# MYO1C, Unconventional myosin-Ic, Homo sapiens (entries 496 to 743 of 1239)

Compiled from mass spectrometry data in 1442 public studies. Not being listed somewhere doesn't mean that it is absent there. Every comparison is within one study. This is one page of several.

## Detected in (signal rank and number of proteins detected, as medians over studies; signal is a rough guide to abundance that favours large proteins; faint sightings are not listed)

• HSC-6 cells [rank 810 of 3200 (1 study)]
• A2780 cells [rank 1200 of 7300 (3 studies, 550 to 1600)]
• platelets [rank 820 of 3300 (6 studies, 370 to 970)]
• intestine [rank 730 of 2600 (1 study)]
• urothelial tumor cells [rank 880 of 3700 (1 study)]
• heart [rank 760 of 2800 (5 studies, 550 to 1100)]
• pheochromocytoma cells [rank 880 of 3600 (1 study)]
• sperm [rank 930 of 4000 (7 studies, 300 to 2100)]
• HGEK-16 gingival keratinocytes (Homo sapiens with Aggregatibacter actinomycetemcomitans) [rank 840 of 3300 (1 study)]
• liver microtissues [rank 530 of 1300 (1 study)]
• iPSC-derived retinal pigment epithelium [rank 1300 of 7600 (1 study)]
• RD cells [rank 1300 of 7700 (2 studies)]
• HK-2 cells [rank 1000 of 4600 (2 studies, 460 to 1500)]
• MKN cells [rank 710 of 2200 (1 study)]
• colorectal cancer organoids [rank 1200 of 6300 (2 studies, 1100 to 1300)]
• H4 neuroglioma cells [rank 890 of 3500 (1 study)]
• inner annulus fibrosus [rank 470 of 970 (1 study)]
• pelvis [rank 1100 of 5400 (1 study)]
• WPMY-1 cells [rank 840 of 3100 (1 study)]
• A431/CCKBR cells [rank 910 of 3500 (1 study)]
• iPSC-derived microglia [rank 1300 of 6700 (2 studies, 730 to 1800)]
• SW620 cells [rank 1200 of 6500 (5 studies, 150 to 2300)]
• HPAC cells [rank 750 of 2400 (3 studies, 460 to 770)]
• cortex-derived Silk-Ovarioids [rank 370 of 580 (1 study)]
• embryo [rank 530 of 1200 (1 study)]
• melanoma tumor [rank 810 of 2700 (1 study)]
• SUIT-2 cells [rank 740 of 2300 (2 studies, 640 to 840)]
• iPSC-derived cardiomyocytes [rank 1200 of 6000 (7 studies, 470 to 1500)]
• mural thrombus [rank 650 of 1700 (1 study)]
• NCI-H660 cells [rank 1500 of 9500 (1 study)]
• gastric tumor tissue immune cells [rank 630 of 1600 (1 study)]
• granulosa cells [rank 1000 of 4000 (4 studies, 830 to 1200)]
• HGEK-16 gingival keratinocytes [rank 880 of 3100 (1 study)]
• NB1 cells [rank 1400 of 8300 (2 studies, 1100 to 1800)]
• BT40 cells [rank 1100 of 4600 (1 study)]
• Huh7 cells (Homo sapiens with MERS coronavirus) [rank 1300 of 6900 (1 study)]
• Hs 766T cells [rank 790 of 2400 (2 studies, 780 to 790)]
• HepaRG cells [rank 760 of 2200 (3 studies, 270 to 1000)]
• bile duct [rank 1100 of 4600 (1 study)]
• stem cell-derived cerebral organoids [rank 1200 of 5600 (1 study)]
• HGEK-16 gingival keratinocytes (Homo sapiens with Aggregatibacter aphrophilus with Aggregatibacter actinomycetemcomitans) [rank 940 of 3300 (1 study)]
• lymphoblastoid cells [rank 980 of 3600 (2 studies, 890 to 1100)]
• adipose tissue mast cells [rank 890 of 3000 (1 study)]
• uterine fluid [rank 810 of 2400 (1 study)]
• THP-1 macrophages (Homo sapiens with Vaccinia virus) [rank 1400 of 7200 (1 study)]
• bone marrow plasma cells [rank 1300 of 5900 (1 study)]
• HGEK-16 gingival keratinocytes (Homo sapiens with Aggregatibacter aphrophilus) [rank 960 of 3300 (1 study)]
• Huh7 cells (Homo sapiens with Severe acute respiratory syndrome coronavirus 2) [rank 1300 of 5900 (2 studies, 960 to 1600)]
• induced hepatocytes [rank 1300 of 5900 (1 study)]
• type 1 skeletal muscle fibers [rank 720 of 1900 (1 study)]
• lymph node [rank 750 of 2000 (1 study)]
• C-33 A cells [rank 620 of 1400 (1 study)]
• ChiPS4 cells [rank 1000 of 3900 (1 study)]
• HT-1080 cells [rank 1200 of 5000 (5 studies, 490 to 2000)]
• HCC1937 cells [rank 1100 of 4100 (1 study)]
• RD cells (Homo sapiens with Enterovirus A71) [rank 860 of 2600 (1 study)]
• H1944 cells [rank 870 of 2700 (1 study)]
• PEO1 cells [rank 1300 of 6300 (1 study)]
• SCC-25 cells [rank 970 of 3300 (1 study)]
• rectal cancer [rank 1100 of 4000 (1 study)]
• T24 cells [rank 1100 of 4400 (4 studies, 170 to 1500)]
• duodenum [rank 620 of 1300 (2 studies, 450 to 800)]
• Capan-2 cells [rank 840 of 2400 (3 studies, 840 to 940)]
• HPDE cells [rank 860 of 2500 (1 study)]
• Ishikawa cells [rank 1300 of 5400 (2 studies, 840 to 1700)]
• jejunal mucosa [rank 1400 of 6400 (1 study)]
• nucleus pulposus [rank 500 of 830 (1 study)]
• PC-3 and PC-3M cells [rank 890 of 2600 (1 study)]
• T2 cells [rank 1200 of 4700 (1 study)]
• iPSC-derived macrophages [rank 1200 of 4500 (4 studies, 710 to 1600)]
• GSC456 glioblastoma stem cells [rank 1500 of 7000 (1 study)]
• endometrial organoids [rank 570 of 1100 (1 study)]
• medulloblastoma tumor [rank 1600 of 8300 (1 study)]
• embryonic stem cells [rank 1500 of 7100 (6 studies, 770 to 3800)]
• pelvis bone marrow [rank 1300 of 5500 (1 study)]
• small intestine epithelium [rank 530 of 890 (1 study)]
• kidney organoids [rank 1100 of 3800 (2 studies, 1000 to 1200)]
• cardiac organoids [rank 1300 of 5200 (2 studies, 980 to 1600)]
• LPS141 cells [rank 1500 of 6600 (1 study)]
• SCC61 cells [rank 1000 of 3300 (1 study)]
• lung airway cells [rank 690 of 1500 (1 study)]
• outer annulus fibrosus [rank 700 of 1500 (1 study)]
• prefrontal cortex [rank 1700 of 8500 (1 study)]
• MDA-MB-415 cells [rank 1200 of 4000 (1 study)]
• white matter [rank 1500 of 6900 (1 study)]
• MKL-1 cells (Homo sapiens with Merkel cell polyomavirus) [rank 1200 of 3900 (1 study)]
• KMS-34 cells [rank 1300 of 4700 (1 study)]
• skin dermal-epidermal junction [rank 560 of 920 (1 study)]
• colon organoids [rank 1100 of 3300 (3 studies, 470 to 1100)]
• THP-1 cells (Homo sapiens with Semliki Forest virus) [rank 1300 of 4900 (1 study)]
• H292 cells [rank 760 of 1700 (1 study)]
• hTERT-BJ-5ta fibroblasts [rank 900 of 2300 (1 study)]
• LN-18 cells [rank 890 of 2300 (1 study)]
• HepG2 cells [rank 1400 of 5800 (21 studies, middle half 1000 to 1700)]
• vertebra [rank 1400 of 5700 (1 study)]
• dermal interstitial fluid [rank 680 of 1300 (1 study)]
• induced pluripotent stem cells [rank 1600 of 7300 (15 studies, middle half 1400 to 2200)]
• type 2 skeletal muscle fibers [rank 830 of 1900 (1 study)]
• tubulointerstitium [rank 690 of 1300 (1 study)]
• maternal-fetal contact region [rank 670 of 1200 (1 study)]
• Ewing sarcoma cells [rank 1700 of 7300 (1 study)]
• iPSC-derived neurons [rank 1600 of 6800 (6 studies, 1200 to 2200)]
• placenta [rank 870 of 2000 (2 studies, 660 to 1100)]
• colon cancer cells [rank 1500 of 6100 (1 study)]
• SH-SY5Y cells [rank 1700 of 7100 (15 studies, middle half 1000 to 1800)]
• mature monocyte-derived dendritic cells (Homo sapiens with human herpesvirus 1) [rank 1200 of 3800 (1 study)]
• medulloblastoma [rank 1800 of 7700 (2 studies, 1600 to 2000)]
• OE19 cells [rank 1100 of 3200 (1 study)]
• pancreatic ductal adenocarcinoma cells [rank 760 of 1400 (1 study)]
• small airway [rank 1000 of 2600 (1 study)]
• ABC-1 cells [rank 1200 of 3300 (1 study)]
• T-REx-293 cells [rank 1700 of 7100 (2 studies, 1300 to 2100)]
• monocyte-derived macrophages [rank 1400 of 5000 (8 studies, middle half 1200 to 1700)]
• gastric tumor tissue [rank 790 of 1500 (1 study)]
• NP/inner annulus fibrosus [rank 650 of 990 (1 study)]
• trophectoderm-like cells [rank 1900 of 8600 (1 study)]
• AML cells [rank 1600 of 6200 (2 studies, 930 to 2300)]
• skeletal muscle [rank 1000 of 2400 (13 studies, middle half 890 to 1200)]
• SK-MEL-239 cells [rank 1400 of 4700 (1 study)]
• hepatocytes [rank 1200 of 3500 (7 studies, 1100 to 2000)]
• skin mast cells [rank 1100 of 2900 (1 study)]
• 293T cells (Homo sapiens with Severe acute respiratory syndrome coronavirus 2) [rank 1800 of 7600 (1 study)]
• mature monocyte-derived dendritic cells [rank 1300 of 3800 (1 study)]
• SW1463 cells [rank 2000 of 8600 (1 study)]
• chorionic villi [rank 720 of 1100 (2 studies, 450 to 980)]
• HAP1 cells [rank 1800 of 7000 (12 studies, middle half 1400 to 2000)]
• blood [rank 1300 of 3400 (1 study)]
• hESC-derived organoids [rank 1800 of 7200 (1 study)]
• olfactory bulb [rank 1300 of 3300 (1 study)]
• HEK293 cells [rank 1800 of 6400 (41 studies, middle half 1200 to 2100)]
• nasal epithelium ALI culture (Homo sapiens with Severe acute respiratory syndrome coronavirus 2) [rank 1400 of 4300 (1 study)]
• pancreatic cancer cell lines [rank 1300 of 3500 (1 study)]
• MV4-11 cells [rank 1800 of 6700 (5 studies, 1700 to 2900)]
• HEL92.1.7 cells [rank 1700 of 5800 (1 study)]
• C3A cells [rank 1300 of 3400 (1 study)]
• bile [rank 1000 of 2000 (2 studies, 980 to 1000)]
• neuroepithelial stem cells [rank 1300 of 3200 (1 study)]
• amniotic fluid cells [rank 1100 of 2200 (2 studies, 970 to 1200)]
• tear fluid [rank 1200 of 3000 (3 studies, 1100 to 1800)]
• nasal epithelium ALI culture [rank 1500 of 4300 (1 study)]
• KM12C cells [rank 1900 of 6800 (1 study)]
• monocyte-derived mature dendritic cells [rank 1400 of 3900 (1 study)]
• HEK293T cells [rank 1700 of 5600 (37 studies, middle half 1300 to 2100)]
• urine [rank 1000 of 2000 (5 studies, 520 to 1300)]
• H1688 cells [rank 1100 of 2200 (1 study)]
• 293T cells [rank 1700 of 5400 (2 studies, 1600 to 1800)]
• QBI-293 cells [rank 2000 of 7000 (1 study)]
• HEK293 Flp-In cells [rank 2200 of 8400 (1 study)]
• induced neurons [rank 1900 of 6700 (4 studies, 1500 to 3100)]
• sputum [rank 1000 of 1900 (2 studies)]
• ACH-3P cells [rank 1200 of 2600 (1 study)]
• 2102Ep cells [rank 1300 of 3200 (1 study)]
• retina [rank 1500 of 4100 (2 studies, 1400 to 1600)]
• monocyte-derived mature dendritic cells (Homo sapiens with Human alphaherpesvirus 1) [rank 1500 of 3900 (1 study)]
• KM12SM cells [rank 1900 of 6700 (1 study)]
• blood platelets [rank 1200 of 2600 (4 studies, 570 to 1600)]
• stratum corneum [rank 1400 of 3500 (1 study)]
• macrophages [rank 1400 of 3600 (2 studies, 1400 to 1500)]
• gingival crevicular fluid (Homo sapiens with microbial community) [rank 1200 of 2500 (1 study)]
• Merkel cell carcinoma xenograft tumor (Homo sapiens with Mus musculus) [rank 2500 of 11000 (1 study)]
• ReN-derived astrocytes [rank 1200 of 2300 (1 study)]
• mammary epithelial and breast cancer cell lines [rank 1600 of 4300 (1 study)]
• KCNR cells [rank 2300 of 8700 (1 study)]
• H1975 cells [rank 1400 of 3000 (1 study)]
• H1792 cells [rank 1300 of 2900 (1 study)]
• vertebra bone marrow [rank 1900 of 5400 (1 study)]
• microglia [rank 2200 of 7200 (1 study)]
• HCT-15 cells [rank 2000 of 5900 (2 studies, 1700 to 2200)]
• iPSC-derived neural cells [rank 2300 of 8300 (1 study)]
• THP-1 cells [rank 1900 of 5100 (9 studies, middle half 1500 to 3300)]
• hepatocyte-like cells [rank 1500 of 3300 (1 study)]
• NCI-H292 cells [rank 1200 of 2000 (1 study)]
• PL45 cells [rank 1300 of 2500 (1 study)]
• jejunal enterocytes [rank 2100 of 6200 (1 study)]
• OCI-AML3 cells [rank 1700 of 4300 (3 studies, 1500 to 2500)]
• iPS cells [rank 1800 of 4300 (3 studies, 1200 to 1800)]
• endometrium [rank 1700 of 4000 (1 study)]
• VL-17A cells [rank 2100 of 6100 (1 study)]
• CHP-212 cells [rank 1200 of 1900 (1 study)]
• skeletal muscle fibers [rank 1300 of 2300 (4 studies, 1200 to 1500)]
• lung adenocarcinoma cells [rank 2300 of 7100 (2 studies, 680 to 3900)]
• surgical drain fluid [rank 1100 of 1700 (1 study)]
• T-ALL cells [rank 2400 of 7500 (1 study)]
• WaGa cells (Homo sapiens with Merkel cell polyomavirus) [rank 1800 of 4200 (1 study)]
• naive pluripotent stem cells [rank 1800 of 4300 (1 study)]
• soleus muscle [rank 1900 of 4700 (2 studies, 1100 to 2800)]
• mature monocyte-derived dendritic cells (Homo sapiens with human herpesvirus 2) [rank 1700 of 3800 (1 study)]
• PANC-1 and stellate cell co-culture [rank 1300 of 2200 (1 study)]
• brainstem [rank 1800 of 4000 (1 study)]
• CD4+ CAR-T cells [rank 2000 of 5100 (1 study)]
• iPSC-derived neuronal cells [rank 2500 of 7600 (1 study)]
• Flp-In 293 cells [rank 2500 of 7700 (1 study)]
• SET-2 cells [rank 2200 of 5900 (1 study)]
• bronchoalveolar lavage fluid [rank 1300 of 2000 (3 studies, 1200 to 1300)]
• perirhinal cortex [rank 2000 of 4900 (1 study)]
• Ramos cells [rank 2400 of 6600 (3 studies, 1200 to 2500)]
• MEG-01 cells [rank 2500 of 7300 (2 studies, 1600 to 3400)]
• brain [rank 2100 of 4900 (4 studies, 1200 to 2300)]
• CFPAC-1 cells [rank 1400 of 2200 (2 studies, 1200 to 1600)]
• glioblastoma tumor [rank 1700 of 3100 (1 study)]
• OCI-AML5 cells [rank 2300 of 5900 (1 study)]
• iPSC-derived cardiomyocyte differentiation culture [rank 2000 of 4400 (1 study)]
• mammary xenograft tumor (Homo sapiens with Mus musculus) [rank 2800 of 8100 (1 study)]
• cerebellum [rank 1900 of 3700 (5 studies, 980 to 2200)]
• CD8+ CAR-T cells [rank 2500 of 6400 (1 study)]
• EBC-1 cells [rank 2600 of 7100 (1 study)]
• MM.1S cells [rank 2400 of 5900 (7 studies, 920 to 3900)]
• SaOS-2 cells [rank 2300 of 5400 (2 studies, 620 to 4000)]
• peripheral blood mononuclear cells [rank 2500 of 6100 (4 studies, 800 to 3400)]
• entorhinal cortex [rank 2200 of 4800 (1 study)]
• teratoma [rank 1900 of 3400 (1 study)]
• SK-N-BE(2) cells (Homo sapiens with Human alphaherpesvirus 3) [rank 2400 of 5600 (1 study)]
• skin-derived mast cells [rank 2100 of 4100 (1 study)]
• monocyte-derived mature dendritic cells (Homo sapiens with Human alphaherpesvirus 2) [rank 2000 of 3900 (1 study)]
• AMO-1 cells [rank 2400 of 5300 (1 study)]
• neural stem cells [rank 3100 of 8400 (2 studies, 2500 to 3600)]
• Purkinje cells [rank 1900 of 3400 (1 study)]
• CA1 region of hippocampus [rank 2500 of 5300 (1 study)]
• SK-N-BE(2) cells [rank 2700 of 6600 (2 studies, 2100 to 3300)]
• T cells [rank 2300 of 4800 (4 studies, 1600 to 2700)]
• PeTa cells [rank 2100 of 3700 (1 study)]
• H9 embryonic stem cells [rank 2300 of 4600 (1 study)]
• induced regulatory T cells [rank 2000 of 3500 (1 study)]
• differentiated neurons [rank 1900 of 3200 (1 study)]
• MOLM-13 cells [rank 3000 of 7600 (2 studies, 2900 to 3100)]
• Mast97 cells [rank 3300 of 8700 (1 study)]
• circulating osteoprogenitor cells [rank 1900 of 2900 (1 study)]
• iPSC-derived midbrain progenitor cells [rank 2900 of 6700 (1 study)]
• substantia nigra [rank 2600 of 5200 (1 study)]
• right ventricle myocardium [rank 1800 of 2600 (1 study)]
• hippocampus [rank 2500 of 4700 (2 studies, 2100 to 2900)]
• pluripotent stem cells [rank 2700 of 5600 (1 study)]
• SEM cells [rank 3300 of 8100 (1 study)]
• H460 cells [rank 2500 of 4800 (2 studies, 1200 to 3900)]
• cerebral organoids [rank 2900 of 6100 (5 studies, 2300 to 3700)]
• iPSC-derived dopaminergic neurons [rank 3400 of 8800 (1 study)]
• temporal cortex [rank 2600 of 4800 (2 studies, 2400 to 2700)]
• RPMI-8226 cells [rank 2900 of 6200 (2 studies, 2500 to 3300)]
• UT-7 cells [rank 2800 of 5900 (1 study)]
• monocytes (Homo sapiens with Zika virus) [rank 2000 of 2800 (1 study)]
• JeKo-1 cells [rank 2800 of 5500 (1 study)]
• MAST109 cells [rank 3500 of 8700 (1 study)]
• activated CD4+ T cells [rank 2200 of 3400 (1 study)]
• premotor cortex [rank 2300 of 3700 (1 study)]
• iPSC-derived midbrain dopaminergic neurons [rank 3100 of 6800 (2 studies, 1200 to 5000)]
• LP-1 cells [rank 3500 of 8100 (1 study)]
• HEK293A cells [rank 2500 of 4400 (1 study)]
• K562 cells [rank 3200 of 7000 (15 studies, middle half 2200 to 4100)]